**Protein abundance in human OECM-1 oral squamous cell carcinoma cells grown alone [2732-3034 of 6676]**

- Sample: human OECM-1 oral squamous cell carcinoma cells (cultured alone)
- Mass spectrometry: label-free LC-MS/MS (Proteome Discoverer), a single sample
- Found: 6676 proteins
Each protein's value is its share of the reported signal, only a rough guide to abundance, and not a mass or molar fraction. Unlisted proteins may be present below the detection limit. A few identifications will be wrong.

Rho-related GTP-binding protein RhoG (RHOG) [P84095]: 26 ppm; Tripeptidyl-peptidase 1 (TPP1) [O14773]: 26 ppm; Protein kinase C alpha type (PRKCA) [P17252]: 26 ppm; Small nuclear ribonucleoprotein F (SNRPF) [P62306]: 26 ppm; Uncharacterized protein CXorf38 (CXorf38) [Q8TB03]: 26 ppm; Lon protease homolog 2, peroxisomal (LONP2) [Q86WA8]: 26 ppm; Cytochrome c oxidase assembly factor 3 homolog, mitochondrial (COA3) [Q9Y2R0]: 26 ppm; CLIP-associating protein 2 (CLASP2) [O75122]: 26 ppm; TBC1 domain family member 4 (TBC1D4) [O60343]: 26 ppm; Pyruvate dehydrogenase phosphatase regulatory subunit, mitochondrial (PDPR) [Q8NCN5]: 25 ppm; Zinc finger protein ubi-d4 (DPF2) [Q92785]: 25 ppm; Large ribosomal subunit protein uL18m (MRPL18) [Q9H0U6]: 25 ppm; DNA ligase 3 (LIG3) [P49916]: 25 ppm; Complement C4-B (C4B) [P0C0L5]: 25 ppm; Formin-binding protein 1 (FNBP1) [Q96RU3]: 25 ppm; Protein-tyrosine kinase 2-beta (PTK2B) [Q14289]: 25 ppm; Gamma-enolase (ENO2) [P09104]: 25 ppm; Leucine--tRNA ligase, mitochondrial (LARS2) [Q15031]: 25 ppm; Lanosterol 14-alpha demethylase (CYP51A1) [Q16850]: 25 ppm; Copine-2 (CPNE2) [Q96FN4]: 25 ppm; Protein LSM12 (LSM12) [Q3MHD2]: 25 ppm; Anterior gradient protein 2 homolog (AGR2) [O95994]: 25 ppm; Galactosylgalactosylxylosylprotein 3-beta-glucuronosyltransferase 3 (B3GAT3) [O94766]: 25 ppm.
Interleukin-1 receptor-associated kinase 1 (IRAK1) [P51617]: 25 ppm; Serine/threonine-protein phosphatase 2A 56 kDa regulatory subunit gamma isoform (PPP2R5C) [Q13362]: 25 ppm; Holocytochrome c-type synthase (HCCS) [P53701]: 25 ppm; pre-mRNA 3' end processing protein WDR33 (WDR33) [Q9C0J8]: 25 ppm; Protein pelota homolog (PELO) [Q9BRX2]: 25 ppm; Protein LSM14 homolog A (LSM14A) [Q8ND56]: 25 ppm; Protein canopy homolog 3 (CNPY3) [Q9BT09]: 25 ppm; Endoglin (ENG) [P17813]: 25 ppm; Rootletin (CROCC) [Q5TZA2]: 25 ppm; F-box only protein 22 (FBXO22) [Q8NEZ5]: 25 ppm; Charged multivesicular body protein 1b (CHMP1B) [Q7LBR1]: 25 ppm; Vacuolar protein sorting-associated protein 51 homolog (VPS51) [Q9UID3]: 25 ppm; Calcium-transporting ATPase type 2C member 1 (ATP2C1) [P98194]: 25 ppm; Golgi SNAP receptor complex member 2 (GOSR2) [O14653]: 25 ppm; Endoplasmic reticulum junction formation protein lunapark (LNPK) [Q9C0E8]: 25 ppm; Deubiquitinating protein VCPIP1 (VCPIP1) [Q96JH7]: 25 ppm; Splicing factor YJU2 (YJU2) [Q9BW85]: 25 ppm; Cell cycle control protein 50A (TMEM30A) [Q9NV96]: 25 ppm; Phosphatidylinositol 5-phosphate 4-kinase type-2 gamma (PIP4K2C) [Q8TBX8]: 25 ppm; Protein FAM91A1 (FAM91A1) [Q658Y4]: 25 ppm; Chromodomain-helicase-DNA-binding protein 1-like (CHD1L) [Q86WJ1]: 25 ppm; Exportin-6 (XPO6) [Q96QU8]: 25 ppm; Ribosome production factor 2 homolog (RPF2) [Q9H7B2]: 25 ppm.
Epidermal growth factor receptor substrate 15-like 1 (EPS15L1) [Q9UBC2]: 25 ppm; Propionyl-CoA carboxylase beta chain, mitochondrial (PCCB) [P05166]: 25 ppm; E3 ubiquitin-protein ligase RBX1 (RBX1) [P62877]: 25 ppm; Nicotinamide/nicotinic acid mononucleotide adenylyltransferase 1 (NMNAT1) [Q9HAN9]: 25 ppm; Leucine carboxyl methyltransferase 1 (LCMT1) [Q9UIC8]: 25 ppm; Acyl-coenzyme A thioesterase 1 (ACOT1) [Q86TX2]: 24 ppm; tRNA (guanine(6)-N(2))-methyltransferase THUMP3 (THUMPD3) [Q9BV44]: 24 ppm; Large ribosomal subunit protein mL66 (MRPS18A) [Q9NVS2]: 24 ppm; Transducin beta-like protein 3 (TBL3) [Q12788]: 24 ppm; Dynein light chain roadblock-type 1 (DYNLRB1) [Q9NP97]: 24 ppm; Hepatoma-derived growth factor-related protein 2 (HDGFL2) [Q7Z4V5]: 24 ppm; Peptidyl-prolyl cis-trans isomerase NIMA-interacting 4 (PIN4) [Q9Y237]: 24 ppm; Protein FAM136A (FAM136A) [Q96C01]: 24 ppm; Dual specificity protein phosphatase 12 (DUSP12) [Q9UNI6]: 24 ppm; Outer mitochondrial transmembrane helix translocase (ATAD1) [Q8NBU5]: 24 ppm; NACHT, LRR and PYD domains-containing protein 2 (NLRP2) [Q9NX02]: 24 ppm; BRI3-binding protein (BRI3BP) [Q8WY22]: 24 ppm; Gephyrin (GPHN) [Q9NQX3]: 24 ppm; RNA-binding motif, single-stranded-interacting protein 1 (RBMS1) [P29558]: 24 ppm; DDRGK domain-containing protein 1 (DDRGK1) [Q96HY6]: 24 ppm; Ribulose-phosphate 3-epimerase (RPE) [Q96AT9]: 24 ppm; Rab-like protein 3 (RABL3) [Q5HYI8]: 24 ppm; OCIA domain-containing protein 2 (OCIAD2) [Q56VL3]: 24 ppm.
Plakophilin-2 (PKP2) [Q99959]: 24 ppm; Retinoblastoma-associated protein (RB1) [P06400]: 24 ppm; Metalloproteinase inhibitor 3 (TIMP3) [P35625]: 24 ppm; Mitochondrial adenyl nucleotide antiporter SLC25A25 (SLC25A25) [Q6KCM7]: 24 ppm; Pleckstrin homology-like domain family B member 2 (PHLDB2) [Q86SQ0]: 24 ppm; Ribonuclease H2 subunit B (RNASEH2B) [Q5TBB1]: 24 ppm; RNA polymerase II-associated protein 3 (RPAP3) [Q9H6T3]: 24 ppm; Activating signal cointegrator 1 complex subunit 1 (ASCC1) [Q8N9N2]: 24 ppm; ER membrane protein complex subunit 5 (MMGT1) [Q8N4V1]: 24 ppm; Endoplasmic reticulum aminopeptidase 1 (ERAP1) [Q9NZ08]: 24 ppm; Signal recognition particle 19 kDa protein (SRP19) [P09132]: 24 ppm; Peripheral plasma membrane protein CASK (CASK) [O14936]: 24 ppm; Calcium uptake protein 1, mitochondrial (MICU1) [Q9BPX6]: 24 ppm; Large ribosomal subunit protein eL37 (RPL37) [P61927]: 24 ppm; Ankyrin repeat domain-containing protein 17 (ANKRD17) [O75179]: 24 ppm; Immunity-related GTPase family Q protein (IRGQ) [Q8WZA9]: 24 ppm; Elongation factor 1-alpha 2 (EEF1A2) [Q05639]: 24 ppm; ATPase family AAA domain-containing protein 3B (ATAD3B) [Q5T9A4]: 24 ppm; Heme-binding protein 2 (HEBP2) [Q9Y5Z4]: 24 ppm; Probable tRNA(His) guanylyltransferase (THG1L) [Q9NWX6]: 24 ppm; Ras-related GTP-binding protein A (RRAGA) [Q7L523]: 24 ppm; Retinoid-inducible serine carboxypeptidase (SCPEP1) [Q9HB40]: 24 ppm; Coiled-coil domain-containing protein 186 (CCDC186) [Q7Z3E2]: 24 ppm.
CCR4-NOT transcription complex subunit 10 (CNOT10) [Q9H9A5]: 24 ppm; SH2/SH3 adapter protein NCK1 (NCK1) [P16333]: 24 ppm; Histidine--tRNA ligase, mitochondrial (HARS2) [P49590]: 24 ppm; Amyloid beta precursor like protein 2 (APLP2) [Q06481]: 24 ppm; Striatin-3 (STRN3) [Q13033]: 24 ppm; Phostensin (PPP1R18) [Q6NYC8]: 24 ppm; NAD-dependent protein deacylase sirtuin-6 (SIRT6) [Q8N6T7]: 24 ppm; Secretory carrier-associated membrane protein 2 (SCAMP2) [O15127]: 24 ppm; Torsin-1A (TOR1A) [O14656]: 24 ppm; Large ribosomal subunit protein mL46 (MRPL46) [Q9H2W6]: 24 ppm; Protein FAM114A2 (FAM114A2) [Q9NRY5]: 24 ppm; Activating signal cointegrator 1 complex subunit 3 (ASCC3) [Q8N3C0]: 23 ppm; Apoptosis-stimulating of p53 protein 2 (TP53BP2) [Q13625]: 23 ppm; ATP synthase F(1) complex subunit delta, mitochondrial (ATP5F1D) [P30049]: 23 ppm; UBX domain-containing protein 6 (UBXN6) [Q9BZV1]: 23 ppm; Asparagine synthetase [glutamine-hydrolyzing] (ASNS) [P08243]: 23 ppm; Ribosomal RNA processing protein 1 homolog B (RRP1B) [Q14684]: 23 ppm; Rho GTPase-activating protein 35 (ARHGAP35) [Q9NRY4]: 23 ppm; Syndecan-4 (SDC4) [P31431]: 23 ppm; General transcription factor 3C polypeptide 2 (GTF3C2) [Q8WUA4]: 23 ppm; Integrator complex subunit 1 (INTS1) [Q8N201]: 23 ppm; Maspardin (SPG21) [Q9NZD8]: 23 ppm; Leucine-rich repeat-containing protein 57 (LRRC57) [Q8N9N7]: 23 ppm.
Nuclear factor 1 B-type (NFIB) [O00712]: 23 ppm; Adaptin ear-binding coat-associated protein 2 (NECAP2) [Q9NVZ3]: 23 ppm; Borealin (CDCA8) [Q53HL2]: 23 ppm; Thiosulfate sulfurtransferase (TST) [Q16762]: 23 ppm; Regulator of microtubule dynamics protein 3 (RMDN3) [Q96TC7]: 23 ppm; E3 ubiquitin-protein ligase ARIH1 (ARIH1) [Q9Y4X5]: 23 ppm; Type-1 angiotensin II receptor-associated protein (AGTRAP) [Q6RW13]: 23 ppm; Pre-mRNA-splicing factor 38B (PRPF38B) [Q5VTL8]: 23 ppm; U3 small nucleolar RNA-associated protein 25 homolog (UTP25) [Q68CQ4]: 23 ppm; Interferon-induced 35 kDa protein (IFI35) [P80217]: 23 ppm; WASH complex subunit 4 (WASHC4) [Q2M389]: 23 ppm; Vesicle transport through interaction with t-SNAREs homolog 1B (VTI1B) [Q9UEU0]: 23 ppm; Microtubule-associated protein 1S (MAP1S) [Q66K74]: 23 ppm; Glia maturation factor beta (GMFB) [P60983]: 23 ppm; Protein phosphatase 1F (PPM1F) [P49593]: 23 ppm; NADH dehydrogenase [ubiquinone] 1 beta subcomplex subunit 6 (NDUFB6) [O95139]: 23 ppm; rRNA methyltransferase 3, mitochondrial (MRM3) [Q9HC36]: 23 ppm; E3 SUMO-protein ligase NSE2 (NSMCE2) [Q96MF7]: 23 ppm; Putative ATP-dependent RNA helicase DHX57 (DHX57) [Q6P158]: 23 ppm; N-alpha-acetyltransferase 35, NatC auxiliary subunit (NAA35) [Q5VZE5]: 23 ppm; Succinate-semialdehyde dehydrogenase, mitochondrial (ALDH5A1) [P51649]: 23 ppm; DNA repair protein XRCC1 (XRCC1) [P18887]: 23 ppm; Eukaryotic elongation factor 2 kinase (EEF2K) [O00418]: 23 ppm.
Protein phosphatase Slingshot homolog 3 (SSH3) [Q8TE77]: 23 ppm; Low-density lipoprotein receptor (LDLR) [P01130]: 23 ppm; Ubiquitin-like modifier-activating enzyme 5 (UBA5) [Q9GZZ9]: 23 ppm; Large ribosomal subunit protein mL62 (MRPL58) [Q14197]: 23 ppm; Eukaryotic translation initiation factor 4 gamma 3 (EIF4G3) [O43432]: 23 ppm; Phosducin-like protein 3 (PDCL3) [Q9H2J4]: 23 ppm; RNA-binding protein Musashi homolog 2 (MSI2) [Q96DH6]: 23 ppm; Ribosomal RNA processing protein 1 homolog A (RRP1) [P56182]: 23 ppm; Gamma-soluble NSF attachment protein (NAPG) [Q99747]: 23 ppm; DNA polymerase alpha catalytic subunit (POLA1) [P09884]: 23 ppm; D-beta-hydroxybutyrate dehydrogenase, mitochondrial (BDH1) [Q02338]: 23 ppm; NFX1-type zinc finger-containing protein 1 (ZNFX1) [Q9P2E3]: 23 ppm; Lysosomal alpha-glucosidase (GAA) [P10253]: 23 ppm; E3 ubiquitin-protein ligase RING2 (RNF2) [Q99496]: 23 ppm; Cell division cycle protein 23 homolog (CDC23) [Q9UJX2]: 23 ppm; Ras-related C3 botulinum toxin substrate 2 (RAC2) [P15153]: 23 ppm; Protein CutA (CUTA) [O60888]: 23 ppm; Signal transducer and activator of transcription 6 (STAT6) [P42226]: 23 ppm; Ubiquinone biosynthesis protein COQ9, mitochondrial (COQ9) [O75208]: 23 ppm; Glutamyl-tRNA(Gln) amidotransferase subunit A, mitochondrial (QRSL1) [Q9H0R6]: 23 ppm; Leucine-rich repeat-containing protein 42 (LRRC42) [Q9Y546]: 23 ppm; Protein PALS1 (PALS1) [Q8N3R9]: 23 ppm; NAD-dependent protein deacylase sirtuin-5, mitochondrial (SIRT5) [Q9NXA8]: 23 ppm.
Protein SAAL1 (SAAL1) [Q96ER3]: 23 ppm; UPF0598 protein C8orf82 (C8orf82) [Q6P1X6]: 23 ppm; G2/mitotic-specific cyclin-B2 (CCNB2) [O95067]: 23 ppm; Sodium bicarbonate cotransporter 3 (SLC4A7) [Q9Y6M7]: 23 ppm; Interferon regulatory factor 3 (IRF3) [Q14653]: 22 ppm; Ras GTPase-activating-like protein IQGAP3 (IQGAP3) [Q86VI3]: 22 ppm; CWF19-like protein 1 (CWF19L1) [Q69YN2]: 22 ppm; UBX domain-containing protein 4 (UBXN4) [Q92575]: 22 ppm; Protein CMSS1 (CMSS1) [Q9BQ75]: 22 ppm; ELAV-like protein 2 (ELAVL2) [Q12926]: 22 ppm; Retinoblastoma-binding protein 5 (RBBP5) [Q15291]: 22 ppm; Large ribosomal subunit protein uL2m (MRPL2) [Q5T653]: 22 ppm; Kinetochore protein Spc25 (SPC25) [Q9HBM1]: 22 ppm; Cyclin-dependent kinase 5 (CDK5) [Q00535]: 22 ppm; Phosphoglycerate kinase 2 (PGK2) [P07205]: 22 ppm; Pyrroline-5-carboxylate reductase 3 (PYCR3) [Q53H96]: 22 ppm; Nucleoporin p58/p45 (NUP58) [Q9BVL2]: 22 ppm; Kinesin-like protein KIF3B (KIF3B) [O15066]: 22 ppm; Calcium/calmodulin-dependent protein kinase type II subunit gamma (CAMK2G) [Q13555]: 22 ppm; Cell division cycle protein 27 homolog (CDC27) [P30260]: 22 ppm; Exocyst complex component 8 (EXOC8) [Q8IYI6]: 22 ppm; DNA-directed RNA polymerase, mitochondrial (POLRMT) [O00411]: 22 ppm; Beta-hexosaminidase subunit alpha (HEXA) [P06865]: 22 ppm.
Large ribosomal subunit protein bL12m (MRPL12) [P52815]: 22 ppm; Cap-specific mRNA (nucleoside-2'-O-)-methyltransferase 1 (CMTR1) [Q8N1G2]: 22 ppm; Nucleolar protein 14 (NOP14) [P78316]: 22 ppm; Bromodomain adjacent to zinc finger domain protein 1A (BAZ1A) [Q9NRL2]: 22 ppm; Activity-dependent neuroprotector homeobox protein (ADNP) [Q9H2P0]: 22 ppm; BRISC complex subunit Abraxas 2 (ABRAXAS2) [Q15018]: 22 ppm; Inhibitor of nuclear factor kappa-B kinase-interacting protein (IKBIP) [Q70UQ0]: 22 ppm; Peroxisomal membrane protein PEX14 (PEX14) [O75381]: 22 ppm; TGF-beta-activated kinase 1 and MAP3K7-binding protein 1 (TAB1) [Q15750]: 22 ppm; Small ribosomal subunit protein uS15m (MRPS15) [P82914]: 22 ppm; RNA polymerase II-associated factor 1 homolog (PAF1) [Q8N7H5]: 22 ppm; Four and a half LIM domains protein 1 (FHL1) [Q13642]: 22 ppm; Antiviral innate immune response effector IFIT1 (IFIT1) [P09914]: 22 ppm; 3'-5' RNA helicase YTHDC2 (YTHDC2) [Q9H6S0]: 22 ppm; TELO2-interacting protein 2 (TTI2) [Q6NXR4]: 22 ppm; Poly(A) RNA polymerase, mitochondrial (MTPAP) [Q9NVV4]: 22 ppm; Fizzy-related protein homolog (FZR1) [Q9UM11]: 22 ppm; F-actin-uncapping protein LRRC16A (CARMIL1) [Q5VZK9]: 22 ppm; Carbonyl reductase [NADPH] 3 (CBR3) [O75828]: 22 ppm; Sperm-associated antigen 5 (SPAG5) [Q96R06]: 22 ppm; Collagen alpha-1(V) chain (COL5A1) [P20908]: 22 ppm; Histone H1.10 (H1-10) [Q92522]: 22 ppm; Abasic site processing protein HMCES (HMCES) [Q96FZ2]: 22 ppm.
Very-long-chain (3R)-3-hydroxyacyl-CoA dehydratase 3 (HACD3) [Q9P035]: 22 ppm; Tudor domain-containing protein 6 (TDRD6) [O60522]: 22 ppm; Mitogen-activated protein kinase 8 (MAPK8) [P45983]: 22 ppm; HAUS augmin-like complex subunit 7 (HAUS7) [Q99871]: 22 ppm; Microtubule-associated protein 1 light chain 3 beta (MAP1LC3B) [Q9GZQ8]: 22 ppm; Cell division cycle protein 16 homolog (CDC16) [Q13042]: 22 ppm; Kinesin-like protein KIF22 (KIF22) [Q14807]: 22 ppm; H/ACA ribonucleoprotein complex subunit 1 (GAR1) [Q9NY12]: 22 ppm; Nucleolar protein 11 (NOL11) [Q9H8H0]: 22 ppm; Large ribosomal subunit protein uL22m (MRPL22) [Q9NWU5]: 22 ppm; AP2-associated protein kinase 1 (AAK1) [Q2M2I8]: 22 ppm; Glioma pathogenesis-related protein 1 (GLIPR1) [P48060]: 22 ppm; Deoxyhypusine hydroxylase (DOHH) [Q9BU89]: 22 ppm; Ras-related protein Rab-9A (RAB9A) [P51151]: 22 ppm; Ran-binding protein 9 (RANBP9) [Q96S59]: 22 ppm; Protein Dr1 (DR1) [Q01658]: 22 ppm; Golgi SNAP receptor complex member 1 (GOSR1) [O95249]: 22 ppm; Retrotransposon Gag-like protein 8C (RTL8C) [A6ZKI3]: 22 ppm; m-AAA protease-interacting protein 1, mitochondrial (MAIP1) [Q8WWC4]: 22 ppm; Galectin-related protein (LGALSL) [Q3ZCW2]: 21 ppm; Acetyl-coenzyme A synthetase, cytoplasmic (ACSS2) [Q9NR19]: 21 ppm; Rho guanine nucleotide exchange factor 7 (ARHGEF7) [Q14155]: 21 ppm; Chromobox protein homolog 1 (CBX1) [P83916]: 21 ppm.
Volume-regulated anion channel subunit LRRC8A (LRRC8A) [Q8IWT6]: 21 ppm; Sorting nexin-4 (SNX4) [O95219]: 21 ppm; PHD finger protein 10 (PHF10) [Q8WUB8]: 21 ppm; Protein mono-ADP-ribosyltransferase PARP4 (PARP4) [Q9UKK3]: 21 ppm; DNA replication complex GINS protein PSF1 (GINS1) [Q14691]: 21 ppm; TBC1 domain family member 5 (TBC1D5) [Q92609]: 21 ppm; Tuftelin-interacting protein 11 (TFIP11) [Q9UBB9]: 21 ppm; Protein virilizer homolog (VIRMA) [Q69YN4]: 21 ppm; Cytochrome c oxidase subunit 5B, mitochondrial (COX5B) [P10606]: 21 ppm; Peptidyl-prolyl cis-trans isomerase E (PPIE) [Q9UNP9]: 21 ppm; Ribosomal protein uL30-like (RPL7L1) [Q6DKI1]: 21 ppm; Small ribosomal subunit protein uS17m (MRPS17) [Q9Y2R5]: 21 ppm; Mitochondrial import inner membrane translocase subunit TIM16 (PAM16) [Q9Y3D7]: 21 ppm; Adenosine 3'-phospho 5'-phosphosulfate transporter 1 (SLC35B2) [Q8TB61]: 21 ppm; E3 ubiquitin-protein ligase TRIM32 (TRIM32) [Q13049]: 21 ppm; tRNA (32-2'-O)-methyltransferase regulator THADA (THADA) [Q6YHU6]: 21 ppm; Cold-inducible RNA-binding protein (CIRBP) [Q14011]: 21 ppm; RNA demethylase ALKBH5 (ALKBH5) [Q6P6C2]: 21 ppm; Kinesin-like protein KIF13A (KIF13A) [Q9H1H9]: 21 ppm; Translation machinery-associated protein 16 (TMA16) [Q96EY4]: 21 ppm; Mitochondrial carrier homolog 1 (MTCH1) [Q9NZJ7]: 21 ppm; Rab-like protein 6 (RABL6) [Q3YEC7]: 21 ppm; Intersectin-1 (ITSN1) [Q15811]: 21 ppm.
Elongation factor-like GTPase 1 (EFL1) [Q7Z2Z2]: 21 ppm; HEAT repeat-containing protein 3 (HEATR3) [Q7Z4Q2]: 21 ppm; Epsin-1 (EPN1) [Q9Y6I3]: 21 ppm; 18S rRNA (guanine-N(7))-methyltransferase (BUD23) [O43709]: 21 ppm; Kinetochore-associated protein DSN1 homolog (DSN1) [Q9H410]: 21 ppm; Protein NipSnap homolog 2 (NIPSNAP2) [O75323]: 21 ppm; Serine/threonine-protein phosphatase CPPED1 (CPPED1) [Q9BRF8]: 21 ppm; Melanotransferrin (MELTF) [P08582]: 21 ppm; Integrator complex assembly factor BRAT1 (BRAT1) [Q6PJG6]: 21 ppm; Zinc finger HIT domain-containing protein 2 (ZNHIT2) [Q9UHR6]: 21 ppm; Zinc finger FYVE domain-containing protein 16 (ZFYVE16) [Q7Z3T8]: 21 ppm; Matrix metalloproteinase-14 (MMP14) [P50281]: 21 ppm; Large ribosomal subunit protein bL27m (MRPL27) [Q9P0M9]: 21 ppm; Probable glutathione peroxidase 8 (GPX8) [Q8TED1]: 21 ppm; Adapter SH3BGRL (SH3BGRL) [O75368]: 21 ppm; Synaptosomal-associated protein 29 (SNAP29) [O95721]: 21 ppm; Ciliary rootlet coiled-coil protein 2 (CROCC2) [H7BZ55]: 21 ppm; NADP-dependent malic enzyme (ME1) [P48163]: 21 ppm; RNA polymerase II subunit A C-terminal domain phosphatase SSU72 (SSU72) [Q9NP77]: 21 ppm; Protein numb homolog (NUMB) [P49757]: 21 ppm; Ankyrin-3 (ANK3) [Q12955]: 21 ppm; ATP synthase F(0) complex subunit f, mitochondrial (ATP5MF) [P56134]: 21 ppm; Small nuclear ribonucleoprotein G (SNRPG) [P62308]: 21 ppm.
Protein FRG1 (FRG1) [Q14331]: 21 ppm; Large ribosomal subunit protein mL55 (MRPL55) [Q7Z7F7]: 21 ppm; Phospholipid scramblase 1 (PLSCR1) [O15162]: 21 ppm; Testis-specific Y-encoded-like protein 1 (TSPYL1) [Q9H0U9]: 21 ppm; Melanoma-associated antigen 3 (MAGEA3) [P43357]: 21 ppm; Death-associated protein kinase 3 (DAPK3) [O43293]: 21 ppm; MYND-type zinc finger-containing chromatin reader ZMYND8 (ZMYND8) [Q9ULU4]: 20 ppm; Protein CDV3 homolog (CDV3) [Q9UKY7]: 20 ppm; 3-phosphoinositide-dependent protein kinase 1 (PDPK1) [O15530]: 20 ppm; Rhotekin (RTKN) [Q9BST9]: 20 ppm; ARF GTPase-activating protein GIT1 (GIT1) [Q9Y2X7]: 20 ppm; Copper chaperone for superoxide dismutase (CCS) [O14618]: 20 ppm; Mitochondrial import inner membrane translocase subunit Tim23 (TIMM23) [O14925]: 20 ppm; Ubiquitin carboxyl-terminal hydrolase 8 (USP8) [P40818]: 20 ppm; AN1-type zinc finger protein 5 (ZFAND5) [O76080]: 20 ppm; Dynein axonemal heavy chain 8 (DNAH8) [Q96JB1]: 20 ppm; Signal transducing adapter molecule 1 (STAM) [Q92783]: 20 ppm; E3 ubiquitin-protein ligase TRIM56 (TRIM56) [Q9BRZ2]: 20 ppm; Unconventional myosin-IXb (MYO9B) [Q13459]: 20 ppm; Protein farnesyltransferase subunit beta (FNTB) [P49356]: 20 ppm; Serine/threonine-protein kinase Nek6 (NEK6) [Q9HC98]: 20 ppm; Dynein light chain Tctex-type 1 (DYNLT1) [P63172]: 20 ppm; Dehydrogenase/reductase SDR family member 7B (DHRS7B) [Q6IAN0]: 20 ppm.
Protein SCAF11 (SCAF11) [Q99590]: 20 ppm; Charged multivesicular body protein 6 (CHMP6) [Q96FZ7]: 20 ppm; ADP-ribose glycohydrolase MACROD1 (MACROD1) [Q9BQ69]: 20 ppm; Probable ATP-dependent RNA helicase DHX37 (DHX37) [Q8IY37]: 20 ppm.